== Wasf1 (Actin-binding protein WASF1), Mus musculus [Q8R5H6] ==

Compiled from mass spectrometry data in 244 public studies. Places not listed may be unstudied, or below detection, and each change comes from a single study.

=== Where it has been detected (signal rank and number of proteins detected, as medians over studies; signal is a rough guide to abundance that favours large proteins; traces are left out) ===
- primary neurons: rank 560 of 9200 (1 study)
- frontal cortex: rank 500 of 4200 (3 studies, 450 to 870)
- dentate gyrus: rank 490 of 3800 (2 studies, 400 to 580)
- hippocampus: rank 520 of 4100 (47 studies, middle half 420 to 700)
- hippocampal CA pyramidal cell layer: rank 510 of 3800 (1 study)
- thalamus: rank 840 of 8800 (1 study)
- striatum: rank 620 of 4700 (11 studies, middle half 500 to 820)
- corpus callosum: rank 660 of 5100 (2 studies, 570 to 740)
- cortico-hippocampal neurons: rank 570 of 3800 (1 study)
- prefrontal cortex: rank 700 of 5600 (4 studies, 440 to 890)
- cerebral cortex: rank 650 of 4400 (16 studies, middle half 570 to 850)
- hippocampal neurons: rank 880 of 7300 (2 studies, 840 to 910)
- dentate gyrus granule cell layer: rank 660 of 3700 (1 study)
- hippocampal graft (Homo sapiens with Mus musculus): rank 950 of 7600 (1 study)
- brain: rank 760 of 4400 (47 studies, middle half 540 to 940)
- forebrain excitatory neurons: rank 800 of 4700 (1 study)
- medial prefrontal cortex: rank 590 of 2400 (1 study)
- cortex: rank 720 of 3400 (4 studies, 460 to 1300)
- olfactory bulb: rank 760 of 3600 (3 studies, 610 to 1500)
- mixed forebrain culture: rank 760 of 3300 (1 study)
- cultured hippocampal neurons: rank 930 of 4400 (1 study)
- motor cortex: rank 640 of 2100 (1 study)
- nucleus accumbens: rank 590 of 1700 (4 studies, 500 to 980)
- hippocampal slice culture: rank 660 of 1800 (1 study)
- midbrain: rank 1200 of 5100 (1 study)
- cortical neurons (Mus musculus with West Nile virus): rank 1200 of 4800 (1 study)
- hypothalamus: rank 1200 of 5000 (8 studies, middle half 1200 to 1300)
- embryonic cerebral cortex: rank 1400 of 6200 (2 studies, 1200 to 1500)
- cortical neurons: rank 1400 of 5200 (8 studies, middle half 1000 to 1800)
- brainstem: rank 1300 of 5000 (2 studies, 1100 to 1600)
- caudate putamen: rank 820 of 1500 (1 study)
- MH22a cells: rank 1800 of 6300 (1 study)
- cerebellum: rank 1800 of 5700 (8 studies, middle half 1200 to 2600)
- forebrain: rank 1700 of 4700 (2 studies, 430 to 3000)
- neuroblastoma tumor: rank 2700 of 8200 (2 studies, 1900 to 3400)
- neocortex: rank 2100 of 5100 (1 study)
- inhibitory forebrain neurons: rank 2000 of 3800 (1 study)
- MIN6 cells: rank 2900 of 8300 (1 study)
- dorsal root ganglion: rank 2900 of 7900 (3 studies, 1300 to 4500)
- spinal cord stem cell cultures: rank 2300 of 4900 (1 study)
- spinal cord: rank 1900 of 3400 (4 studies, 1700 to 2400)
- ventral tegmental area: rank 1900 of 3200 (1 study)
- GT1-7 cells: rank 2100 of 3700 (1 study)
- Purkinje cells: rank 1800 of 2600 (1 study)
- testis: rank 3400 of 8900 (2 studies, 3200 to 3600)
- B16 cells: rank 2800 of 5600 (1 study)
- sciatic nerve: rank 3100 of 6400 (3 studies, 2700 to 4400)
- posterior presomitic mesoderm: rank 3400 of 7400 (1 study)
- B16-F10 cells: rank 3500 of 7400 (1 study)
- ML-1 cells: rank 3500 of 7100 (1 study)
- anterior presomitic mesoderm: rank 3600 of 7500 (1 study)
- retina: rank 3200 of 5900 (6 studies, 1500 to 3900)
- embryo head: rank 3600 of 7400 (1 study)
- cortical cultures: rank 2800 of 4200 (1 study)
- spinal cord neural stem cells: rank 3100 of 5400 (1 study)
- colon: rank 3500 of 6600 (2 studies, 1100 to 6000)
- NIH-3T3 cells: rank 3600 of 6800 (2 studies, 3100 to 4100)
- somites: rank 3800 of 7500 (1 study)
- neural progenitor cells: rank 3100 of 4600 (2 studies, 1600 to 4600)
- LM3 cells: rank 3500 of 5800 (1 study)
- Neuro-2a cells: rank 4000 of 7200 (2 studies, 3700 to 4300)
- neural retina: rank 3700 of 6200 (2 studies, 3600 to 3800)
- pancreatic cancer cells: rank 4000 of 7100 (1 study)
- iKras PDAC cells: rank 3600 of 5100 (1 study)
- LLC cells: rank 3700 of 5500 (1 study)
- spermatogonia: rank 4300 of 7300 (1 study)
- embryonic fibroblasts: rank 4300 of 6900 (5 studies, 2000 to 5700)
- head: rank 4000 of 5800 (1 study)
- embryonic stem cells: rank 4400 of 6600 (2 studies, 4100 to 4700)
- pluripotent stem cells: rank 4800 of 7000 (1 study)
- spermatocytes: rank 4800 of 7000 (1 study)
- ovary: rank 5200 of 7900 (1 study)

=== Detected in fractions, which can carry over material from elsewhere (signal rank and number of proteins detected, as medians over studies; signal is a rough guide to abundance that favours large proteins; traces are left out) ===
- hippocampus, cytosol: rank 450 of 7800 (1 study)
- brain, peptide fraction (molecular weight cut-off filtrate): rank 130 of 630 (1 study)
- cortical neuron neurites, neurites: rank 400 of 4500 (1 study)
- cerebral cortex, synaptosomes: rank 530 of 6400 (2 studies, 500 to 570)
- cerebral cortex, synaptoneurosomes: rank 510 of 5500 (2 studies, 380 to 640)
- cerebral cortex, cytosol: rank 630 of 8200 (1 study)
- brain, synaptoneurosomes: rank 470 of 4300 (1 study)
- hippocampus, FACS-sorted mossy fiber synaptosomes: rank 360 of 2400 (1 study)
- hippocampus, P2 membrane fraction: rank 400 of 2900 (1 study)
- hippocampus, synaptosomes: rank 470 of 3900 (6 studies, 280 to 560)
- hippocampus, synaptic membranes: rank 430 of 2900 (1 study)
- cortical neuron soma, soma: rank 680 of 5800 (1 study)
- hippocampus, soluble fraction: rank 380 of 1500 (1 study)
- striatum, synaptosomes: rank 960 of 7800 (1 study)
- prefrontal cortex, synaptic membranes: rank 620 of 3100 (1 study)
- bone marrow, membranes: rank 1000 of 8500 (1 study)
- frontal cortex, synaptosomes: rank 650 of 3100 (1 study)
- synaptosomes: rank 670 of 3000 (1 study)
- brain, mitochondria: rank 740 of 3100 (1 study)
- brain, membranes: rank 930 of 3900 (3 studies, 820 to 980)
- brain, synaptic vesicles: rank 900 of 3100 (1 study)
- inferior colliculus, synaptosome-enriched P2 fraction: rank 1300 of 4700 (1 study)

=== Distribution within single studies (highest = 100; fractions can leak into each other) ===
- brain 100, kidney 20, liver 16
- hippocampus 100, cerebral cortex 87, cerebellum 35
- brain 100, liver 17, kidney 14
- brain 100
- dorsal spinal cord 100, sciatic nerve 64, dorsal root ganglion 37
- fractions of neural stem cells: cytosol 100, whole 80, nucleus 50
- hippocampus 100, frontal cortex 86, septum 73, olfactory bulb 57, down to cerebellum 24

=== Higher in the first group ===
- day 3 vs day 0 of reprogramming, wild-type [mouse embryonic fibroblasts and early iPSC colonies during reprogramming with Yamanaka factors]: 1.6× (n=3)
- 72 h vs 0 h [mouse embryonic stem cell-derived gastruloids]: 1.7× (n=3)
- 4F mini-oocytes (day 21) vs in vivo fully grown oocytes [oocyte-like cells (mini-oocytes) induced in culture from mouse embryonic stem cells vs fully grown oocytes collected from ovaries of mice]: 2.3× (n=3)
- E15.5 vs E14 [neocortex lysate of CD-1 mice]: 1.9× (n=3)
- valinomycin vs vehicle [mouse NIH-3T3 fibroblasts]: quantified only in Valinomycin (n=3)
- postnatal day 5 vs day 2 [oocytes isolated from mouse ovaries]: 2.7× (n=6)

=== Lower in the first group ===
- Ndufs4 knockout vs non-targeting control [allograft tumors of mouse melanoma cells grown in C57BL/6 mice]: 1.4× (n=4)
- valinomycin with oleic acid vs valinomycin alone [mouse NIH-3T3 fibroblasts]: quantified only in Valinomycin (n=3)
- postnatal day 15 vs day 10 [oocytes isolated from mouse ovaries]: 2.9× (n=6)
- early diplotene vs late pachytene spermatocytes [sorted male germ cells from mouse testis]: 1.7× (n=3)
- glutamatergic neuron-specific Fbxo7 knockout vs wild type [synaptic membrane fraction from striatum of mice]: 1.6× (n=3)

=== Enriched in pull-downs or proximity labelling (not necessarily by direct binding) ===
- IRSp53-GFP pull-down vs GFP alone, both untreated [anti-GFP pull-downs from mouse CAD cells]: 4.9× (n=5)

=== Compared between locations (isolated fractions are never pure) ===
- brain capillary fraction vs whole brain lysate [Mus musculus]: 3× lower (n=4)
- isolated brain endothelial cells vs full brain tissue [Mus musculus]: 29× lower (n=4)
- cerebellum vs hippocampus, males [Mus musculus synaptic membranes]: 4.2× lower (n=4)
- cerebellum vs frontal cortex [Mus musculus]: 3.6× lower (n=8)
- dorsal spinal cord vs dorsal root ganglia [Mus musculus]: 2.7× higher (n=6)
- kidney vs brain [Mus musculus]: 5.1× lower (n=2)
- kidney vs brain [Mus musculus]: 7.3× lower (n=2)
- liver vs brain [Mus musculus]: 6.2× lower (n=2)
- liver vs brain [Mus musculus]: 5.8× lower (n=2)
- nucleus vs whole cell input [mouse neural stem cells]: 1.6× lower (n=4)
- nucleus vs cytosol [mouse neural stem cells]: 2× lower (n=4)

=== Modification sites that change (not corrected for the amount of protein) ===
- S310 phosphorylation (Q8R5H6): dexamethasone vs untreated, both insulin-stimulated [mouse 3T3-L1 adipocytes differentiated in culture]: 3× lower (n=4)
- S310 phosphorylation (Q8R5H6): dexamethasone vs untreated, both unstimulated [mouse 3T3-L1 adipocytes differentiated in culture]: 4.2× lower (n=4)
- S91 and/or T96 phosphorylation (Q8R5H6): HBSS starvation (1 h) vs fed DMEM, in ULK1-re-expressing cells [ULK1/ULK2 double knockout mouse embryonic fibroblasts]: 16× lower (n=5)
- T169 phosphorylation (Q8R5H6): pilocarpine-induced status epilepticus vs mock treatment, both 4 h after, diazepam given to both [hippocampus of adult male C57BL/6N mice]: 1.3× higher (n=4)